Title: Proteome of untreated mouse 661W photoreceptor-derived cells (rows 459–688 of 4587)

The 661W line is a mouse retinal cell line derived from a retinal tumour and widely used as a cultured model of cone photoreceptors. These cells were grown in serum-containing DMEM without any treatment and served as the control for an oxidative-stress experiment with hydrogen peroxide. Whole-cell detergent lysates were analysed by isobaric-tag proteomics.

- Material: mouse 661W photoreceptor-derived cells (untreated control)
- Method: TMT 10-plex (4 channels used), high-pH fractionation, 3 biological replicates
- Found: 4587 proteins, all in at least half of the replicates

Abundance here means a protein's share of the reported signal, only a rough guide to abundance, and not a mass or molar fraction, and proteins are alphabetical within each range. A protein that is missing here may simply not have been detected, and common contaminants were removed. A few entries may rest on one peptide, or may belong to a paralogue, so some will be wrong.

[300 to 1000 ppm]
- Abcf1 ATP-binding cassette sub-family F member 1 [Q6P542]
- Abcf2 ATP-binding cassette sub-family F member 2 [Q99LE6]
- Acaa2 3-ketoacyl-CoA thiolase, mitochondrial [Q8BWT1]
- Acads Short-chain specific acyl-CoA dehydrogenase, mitochondrial [Q07417]
- Aco1 Cytoplasmic aconitate hydratase [P28271]
- Acot7 Cytosolic acyl coenzyme A thioester hydrolase [Q91V12]
- Acsf2 Medium-chain acyl-CoA ligase ACSF2, mitochondrial [Q8VCW8]
- Actr1a Alpha-centractin [P61164]
- Actr2 Actin-related protein 2 [P61161]
- Adprh ADP-ribosylhydrolase ARH1 [P54923]
- Adsl Adenylosuccinate lyase [P54822]
- Ahcyl1 S-adenosylhomocysteine hydrolase-like protein 1 [Q80SW1]
- Ahsa1 Activator of 90 kDa heat shock protein ATPase homolog 1 [Q8BK64]
- Ak3 GTP:AMP phosphotransferase AK3, mitochondrial [Q9WTP7]
- Akap12 A-kinase anchor protein 12 [Q9WTQ5]
- Alcam CD166 antigen [Q61490]
- Aldh3a1 Aldehyde dehydrogenase, dimeric NADP-preferring [P47739]
- Aldh9a1 4-trimethylaminobutyraldehyde dehydrogenase [Q9JLJ2]
- Ankfy1 Rabankyrin-5 [Q810B6]
- Anp32a Acidic leucine-rich nuclear phosphoprotein 32 family member A [O35381]
- Ap1g1 AP-1 complex subunit gamma-1 [P22892]
- Ap2m1 AP-2 complex subunit mu [P84091]
- Apeh Acylamino-acid-releasing enzyme [Q8R146]
- Apmap Adipocyte plasma membrane-associated protein [Q9D7N9]
- Arf2 ADP-ribosylation factor 2 [Q8BSL7]
- Arhgap1 Rho GTPase-activating protein 1 [Q5FWK3]
- Arhgef2 Rho guanine nucleotide exchange factor 2 [Q60875]
- Arpc1b Actin-related protein 2/3 complex subunit 1B [Q9WV32]
- Arpc2 Actin-related protein 2/3 complex subunit 2 [Q9CVB6]
- Asl Argininosuccinate lyase [Q91YI0]
- Asph Aspartyl/asparaginyl beta-hydroxylase [Q8BSY0]
- Atox1 Copper transport protein ATOX1 [O08997]
- Atp5c1 ATP synthase subunit gamma [A2AKU9]
- Atp5pd ATP synthase peripheral stalk subunit d, mitochondrial [Q9DCX2]
- Atp5po ATP synthase peripheral stalk subunit OSCP, mitochondrial [Q9DB20]
- Atp6v1a V-type proton ATPase catalytic subunit A [P50516]
- Atp6v1c1 V-type proton ATPase subunit C 1 [Q9Z1G3]
- Atxn10 Ataxin-10 [P28658]
- Cald1 Caldesmon 1 [E9QA16]
- Casp3 Caspase-3 [P70677]
- Cast Calpastatin [P51125]
- Cat Catalase [P24270]
- Cavin1 Caveolae-associated protein 1 [O54724]
- Cbr1 Carbonyl reductase [NADPH] 1 [P48758]
- Ccdc88a Girdin [Q5SNZ0]
- Cd2ap CD2-associated protein [Q9JLQ0]
- Cnot1 CCR4-NOT transcription complex subunit 1 [Q6ZQ08]
- Col6a1 Collagen alpha-1(VI) chain [Q04857]
- Cops2 COP9 signalosome complex subunit 2 [P61202]
- Cops3 COP9 signalosome complex subunit 3 [O88543]
- Crip2 Cysteine-rich protein 2 [Q9DCT8]
- Csde1 Cold shock domain-containing protein E1 [Q91W50]
- Csnk2a1 Casein kinase II subunit alpha [Q60737]
- Cstb Cystatin-B [Q62426]
- Ctnna1 Catenin alpha-1 [P26231]
- Ctsb Cathepsin B [P10605]
- Cyp51a1 Lanosterol 14-alpha demethylase [Q8K0C4]
- Dcps m7GpppX diphosphatase [Q9DAR7]
- Dctn1 Dynactin subunit 1 [E9Q586]
- Ddah2 Putative hydrolase DDAH2 [Q99LD8]
- Ddx3x ATP-dependent RNA helicase DDX3X [Q62167]
- Dhfr Dihydrofolate reductase [P00375]
- Dnaja1 DnaJ homolog subfamily A member 1 [P63037]
- Dnpep Aspartyl aminopeptidase [Q9Z2W0]
- Dync1i2 Cytoplasmic dynein 1 intermediate chain 2 [O88487]
- Dync1li1 Cytoplasmic dynein 1 light intermediate chain 1 [Q8R1Q8]
- Eci1 Enoyl-CoA delta isomerase 1, mitochondrial [P42125]
- Edc4 Enhancer of mRNA-decapping protein 4 [Q3UJB9]
- Eif2s1 Eukaryotic translation initiation factor 2 subunit 1 [Q6ZWX6]
- Eif2s2 Eukaryotic translation initiation factor 2 subunit 2 [Q99L45]
- Eif2s3x Eukaryotic translation initiation factor 2 subunit 3, X-linked [Q9Z0N1]
- Eif3c Eukaryotic translation initiation factor 3 subunit C [Q8R1B4]
- Eif3e Eukaryotic translation initiation factor 3 subunit E [P60229]
- Eif4b Eukaryotic translation initiation factor 4B [Q8BGD9]
- Eif5b Eukaryotic translation initiation factor 5B [Q05D44]
- Eno3 Beta-enolase [P21550]
- Eps15l1 Epidermal growth factor receptor substrate 15-like 1 [Q60902]
- Fam114a1 Protein Noxp20 [Q9D281]
- Farsb Phenylalanine--tRNA ligase beta subunit [Q9WUA2]
- Fat4 Protocadherin Fat 4 [Q2PZL6]
- Fbxo2 F-box only protein 2 [Q80UW2]
- Fermt2 Fermitin family homolog 2 [Q8CIB5]
- Fhod1 FH1/FH2 domain-containing protein 1 [Q6P9Q4]
- Gaa Lysosomal alpha-glucosidase [P70699]
- Ganab Neutral alpha-glucosidase AB [Q8BHN3]
- Gbf1 Golgi-specific brefeldin A-resistance guanine nucleotide exchange factor 1 [Q6DFZ1]
- Gcat 2-amino-3-ketobutyrate coenzyme A ligase, mitochondrial [O88986]
- Gnai2 Guanine nucleotide-binding protein G(i) subunit alpha-2 [P08752]
- Gnas Guanine nucleotide-binding protein G(s) subunit alpha isoforms XLas [Q6R0H7]
- Gsk3b Glycogen synthase kinase-3 beta [Q9WV60]
- Gspt1 Eukaryotic peptide chain release factor GTP-binding subunit ERF3A [Q8R050]
- Gsto1 Glutathione S-transferase omega-1 [O09131]
- H2-D1 H-2 class I histocompatibility antigen, D-B alpha chain [P01899]
- H4c1 Histone H4 [P62806]
- Hars1 Histidine--tRNA ligase, cytoplasmic [Q61035]
- Hcfc1 Host cell factor 1 [Q61191]
- Hint1 Adenosine 5'-monophosphoramidase HINT1 [P70349]
- Hnrnpab Heterogeneous nuclear ribonucleoprotein A/B [Q99020]
- Hnrnpm Heterogeneous nuclear ribonucleoprotein M [Q9D0E1]
- Hnrnpu Heterogeneous nuclear ribonucleoprotein U [Q8VEK3]
- Hprt1 Hypoxanthine-guanine phosphoribosyltransferase [P00493]
- Hsd17b10 3-hydroxyacyl-CoA dehydrogenase type-2 [A2AFQ2]
- Hspa1b Heat shock 70 kDa protein 1B [P17879]
- Idh3a Isocitrate dehydrogenase [NAD] subunit alpha, mitochondrial [Q9D6R2]
- Idh3b Isocitrate dehydrogenase [Q91VA7]
- Ilk Scaffold protein ILK [O55222]
- Kif11 Kinesin-like protein KIF11 [Q6P9P6]
- Klc1 Kinesin light chain 1 [Q8CD76]
- Kpna2 Importin subunit alpha-1 [P52293]
- Lamc1 Laminin subunit gamma-1 [F8VQJ3]
- Lgals3 Galectin-3 [P16110]
- Lpp Lipoma-preferred partner homolog [Q8BFW7]
- Lxn Latexin [P70202]
- Maoa Amine oxidase [flavin-containing] A [Q64133]
- Map1a Microtubule-associated protein 1A [Q9QYR6]
- Map2k1 Dual specificity mitogen-activated protein kinase kinase 1 [P31938]
- Map2k2 Dual specificity mitogen-activated protein kinase kinase 2 [Q63932]
- Mapk3 Mitogen-activated protein kinase 3 [Q63844]
- Mat2a S-adenosylmethionine synthase isoform type-2 [Q3THS6]
- Mesd LRP chaperone MESD [Q9ERE7]
- Mlkl Mixed lineage kinase domain-like protein [Q9D2Y4]
- Mvd Diphosphomevalonate decarboxylase [Q99JF5]
- Mvp Major vault protein [Q9EQK5]
- Mydgf Myeloid-derived growth factor [Q9CPT4]
- Myo1b Unconventional myosin-Ib [P46735]
- Ncapg Non-SMC condensin I complex, subunit G [E9PWG6]
- Nes Nestin [Q6P5H2]
- Nherf1 Na(+)/H(+) exchange regulatory cofactor NHE-RF1 [P70441]
- Nmral1 NmrA-like family domain-containing protein 1 [Q8K2T1]
- Npr3 Atrial natriuretic peptide receptor 3 [P70180]
- Nsfl1c NSFL1 cofactor p47 [Q9CZ44]
- Nucb1 Nucleobindin-1 [Q02819]
- Nutf2 Nuclear transport factor 2 [P61971]
- Ola1 Obg-like ATPase 1 [Q9CZ30]
- Opa1 Dynamin-like GTPase OPA1, mitochondrial [P58281]
- P4ha1 Prolyl 4-hydroxylase subunit alpha-1 [Q60715]
- Pbdc1 Protein PBDC1 [Q9D0B6]
- Pdha1 Pyruvate dehydrogenase E1 component subunit alpha, somatic form, mitochondrial [P35486]
- Pdlim1 PDZ and LIM domain protein 1 [O70400]
- Pdlim5 PDZ and LIM domain protein 5 [Q8CI51]
- Pdxdc1 Pyridoxal-dependent decarboxylase domain-containing protein 1 [Q99K01]
- Pfdn2 Prefoldin subunit 2 [O70591]
- Pfkp ATP-dependent 6-phosphofructokinase, platelet type [Q9WUA3]
- Phb1 Prohibitin 1 [P67778]
- Pitpna Phosphatidylinositol transfer protein alpha isoform [P53810]
- Pitrm1 Presequence protease, mitochondrial [Q8K411]
- Pkn2 Serine/threonine-protein kinase N2 [Q8BWW9]
- Pla2g4a Cytosolic phospholipase A2 [P47713]
- Plaa Phospholipase A-2-activating protein [P27612]
- Plod1 Procollagen-lysine,2-oxoglutarate 5-dioxygenase 1 [Q9R0E2]
- Plod3 Multifunctional procollagen lysine hydroxylase and glycosyltransferase LH3 [Q9R0E1]
- Plxnb2 Plexin-B2 [B2RXS4]
- Pmm2 Phosphomannomutase 2 [Q9Z2M7]
- Pnp Purine nucleoside phosphorylase [P23492]
- Pola1 DNA polymerase alpha catalytic subunit [P33609]
- Postn Periostin [Q62009]
- Ppp3ca Protein phosphatase 3 catalytic subunit alpha [P63328]
- Prdx3 Thioredoxin-dependent peroxide reductase, mitochondrial [P20108]
- Prdx4 Peroxiredoxin-4 [O08807]
- Prune2 Protein prune homolog 2 [Q52KR3]
- Psma1 Proteasome subunit alpha type-1 [Q9R1P4]
- Psma4 Proteasome subunit alpha type-4 [Q9R1P0]
- Psma6 Proteasome subunit alpha type-6 [Q9QUM9]
- Psmb3 Proteasome subunit beta type-3 [Q9R1P1]
- Psmb4 Proteasome subunit beta type-4 [P99026]
- Psmb5 Proteasome subunit beta type-5 [O55234]
- Psmc4 26S proteasome regulatory subunit 6B [P54775]
- Psmd5 26S proteasome non-ATPase regulatory subunit 5 [Q8BJY1]
- Psme1 Proteasome activator complex subunit 1 [P97371]
- Psph Phosphoserine phosphatase [Q99LS3]
- Ptpn23 Tyrosine-protein phosphatase non-receptor type 23 [Q6PB44]
- Qars1 Glutamine--tRNA ligase [Q8BML9]
- Rabep1 Rab GTPase-binding effector protein 1 [O35551]
- Rbbp7 Histone-binding protein RBBP7 [Q60973]
- Rcc2 Protein RCC2 [Q8BK67]
- Rcn1 Reticulocalbin-1 [Q05186]
- Rcn2 Reticulocalbin-2 [Q8BP92]
- Rhoa Transforming protein RhoA [Q9QUI0]
- Rigi Antiviral innate immune response receptor RIG-I [Q6Q899]
- Rock1 Rho-associated protein kinase 1 [P70335]
- Rpl10 Large ribosomal subunit protein uL16 [Q6ZWV3]
- Rpl12 Large ribosomal subunit protein uL11 [P35979]
- Rpl13 Large ribosomal subunit protein eL13 [P47963]
- Rpl18 Large ribosomal subunit protein eL18 [P35980]
- Rpl24 Large ribosomal subunit protein eL24 [Q8BP67]
- Rpl28 Large ribosomal subunit protein eL28 [P41105]
- Rps12 40S ribosomal protein S12 [A0A1W2P7A1]
- Rps13 Small ribosomal subunit protein uS15 [P62301]
- Rps17 Small ribosomal subunit protein eS17 [P63276]
- Rps18 Small ribosomal subunit protein uS13 [P62270]
- Rps9 Small ribosomal subunit protein uS4 [Q6ZWN5]
- Rrm1 Ribonucleoside-diphosphate reductase large subunit [P07742]
- Rsu1 Ras suppressor protein 1 [Q01730]
- Ruvbl1 RuvB-like 1 [P60122]
- Ruvbl2 RuvB-like 2 [Q9WTM5]
- Sart3 Spliceosome associated factor 3, U4/U6 recycling protein [Q9JLI8]
- Sec23ip SEC23-interacting protein [G3X928]
- Sec24d Sec24-related gene family, member D (S. cerevisiae) [Q6NXL1]
- Septin9 Septin-9 [Q80UG5]
- Sgta Small glutamine-rich tetratricopeptide repeat-containing protein alpha [Q8BJU0]
- Skp1 S-phase kinase-associated protein 1 [Q9WTX5]
- Slc25a12 Electrogenic aspartate/glutamate antiporter SLC25A12, mitochondrial [Q8BH59]
- Snx2 Sorting nexin-2 [Q9CWK8]
- Snx5 Sorting nexin-5 [Q9D8U8]
- Srm Spermidine synthase [Q64674]
- Stat5a Signal transducer and activator of transcription 5A [P42230]
- Suclg2 Succinate--CoA ligase [GDP-forming] subunit beta, mitochondrial [Q9Z2I8]
- Sugt1 Protein SGT1 homolog [Q9CX34]
- Supt16h FACT complex subunit SPT16 [Q920B9]
- Syncrip Heterogeneous nuclear ribonucleoprotein Q [Q7TMK9]
- Tbc1d15 TBC1 domain family member 15 [Q9CXF4]
- Tcea1 Transcription elongation factor A protein 1 [P10711]
- Thbs1 Thrombospondin-1 [P35441]
- Tjp1 Tight junction protein 1 [P39447]
- Tmod3 Tropomodulin-3 [Q9JHJ0]
- Tnpo1 Transportin-1 [Q8BFY9]
- Tpr Nucleoprotein TPR [F6ZDS4]
- Tpt1 Translationally-controlled tumor protein [P63028]
- Tsn Translin [Q62348]
- Ttll12 Tubulin--tyrosine ligase-like protein 12 [Q3UDE2]
- Tubb6 Tubulin beta-6 chain [Q922F4]
- Txndc5 Thioredoxin domain-containing protein 5 [Q91W90]
- Txnl1 Thioredoxin-like protein 1 [Q8CDN6]
- Ube2n Ubiquitin-conjugating enzyme E2 N [P61089]
- Umps Uridine 5'-monophosphate synthase [P13439]
- Upf1 Regulator of nonsense transcripts 1 [Q9EPU0]
- Usp47 Ubiquitin carboxyl-terminal hydrolase 47 [Q8BY87]
- Vbp1 Prefoldin subunit 3 [P61759]
- Vps26a Vacuolar protein sorting-associated protein 26A [P40336]
- Wars1 Tryptophan--tRNA ligase, cytoplasmic [P32921]